Glucokinase (glk) in Pseudomonas putida

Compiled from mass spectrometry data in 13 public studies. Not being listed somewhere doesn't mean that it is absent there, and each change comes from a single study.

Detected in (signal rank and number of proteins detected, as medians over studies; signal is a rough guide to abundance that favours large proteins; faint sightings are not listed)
cultured cells | no. 450 of 2100 (12 studies, middle half 420 to 640)

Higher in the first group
2-aminoethylphosphonate as sole phosphorus source vs low phosphate — membrane-enriched fraction of cultured Pseudomonas putida BIRD-1 ΔaepXVW mutant cells — 3-fold (n=3)

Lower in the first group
acetate vs glucose as carbon source — Pseudomonas putida KT2440 wild-type strain cultures — 7.5-fold (n=3)
glucose with acetate vs glucose alone — Pseudomonas putida KT2440 wild-type strain cultures — 1.5-fold (n=3)
acetate vs glucose as sole carbon source — rhamnolipid-producing Pseudomonas putida JAG1 (KT2440 derivative) cells grown in M9 mineral medium — 6.9-fold (n=5)